OPG117, Uncoating factor OPG117, Vaccinia virus

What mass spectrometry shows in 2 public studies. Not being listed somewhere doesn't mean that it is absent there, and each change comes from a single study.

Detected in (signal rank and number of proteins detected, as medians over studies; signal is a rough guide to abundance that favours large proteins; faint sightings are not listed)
  HFFF-TERT fibroblasts (Homo sapiens with Vaccinia virus) [#350 of 7200 (1 study)]

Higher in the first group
  human HFFF-TERT fibroblasts | vaccinia virus 4 h vs 18 h mock | 3-fold (n=3)
  human HFFF-TERT fibroblasts | vaccinia virus 6 h vs 18 h mock | 7.5-fold (n=3)
  human HFFF-TERT fibroblasts | vaccinia virus 8 h vs 18 h mock | 10-fold (n=3)
  human HFFF-TERT fibroblasts | vaccinia virus 12 h vs 18 h mock | 12-fold (n=3); this study has 2 more such comparisons
  human PANC-1 pancreatic carcinoma cells | vvDD-IL15 vaccinia virus infection vs mock | 5.6-fold (n=4)
  human PANC-1 pancreatic carcinoma cells | vvDD-IL2 vaccinia virus infection vs mock | 4.5-fold (n=4)